**PA2899, Probable transcriptional regulator in Pseudomonas aeruginosa**

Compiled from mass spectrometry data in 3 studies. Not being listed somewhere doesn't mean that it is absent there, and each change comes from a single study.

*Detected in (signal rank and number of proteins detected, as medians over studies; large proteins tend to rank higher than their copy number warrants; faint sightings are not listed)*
- cultured cells; rank 2400 of 4100 (1 study)

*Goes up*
- carbenicillin (4 h) vs untreated 4 h control — Pseudomonas aeruginosa clinical isolate LESB58 grown in cation-adjusted Mueller-Hinton broth — 3.1x (n=4)

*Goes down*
- oxaborole-resistant mutant 10 vs wild type — Pseudomonas aeruginosa cultured in LB medium to early stationary phase — 1.5x (n=4)